== APZ42_034372 Neprilysin in Daphnia magna ==

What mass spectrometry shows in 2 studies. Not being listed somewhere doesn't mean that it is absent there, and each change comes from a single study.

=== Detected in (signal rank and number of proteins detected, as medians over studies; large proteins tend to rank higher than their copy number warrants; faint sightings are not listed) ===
  gut; #26 of 5000 (1 study)
  whole organism; #56 of 2300 (1 study)
  whole body; #85 of 4400 (1 study)